**LOC_Os10g41820 Dynamin-related protein 1C, putative, expressed in Oryza sativa**

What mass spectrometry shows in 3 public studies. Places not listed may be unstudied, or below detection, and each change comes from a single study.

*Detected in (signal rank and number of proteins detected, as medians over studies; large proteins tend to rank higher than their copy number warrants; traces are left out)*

  leaf | no. 1400 of 4500 (2 studies, 1300 to 1400)
  shoot (Oryza sativa with Rhizoctonia solani) | no. 1900 of 4300 (1 study)
  shoot | no. 2000 of 4300 (1 study)

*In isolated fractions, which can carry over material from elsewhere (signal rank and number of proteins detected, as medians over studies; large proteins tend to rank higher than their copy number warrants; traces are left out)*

  shoot, extracellular vesicles (Oryza sativa with Rhizoctonia solani) | no. 780 of 3300 (1 study)
  shoot, extracellular vesicles | no. 930 of 3900 (1 study)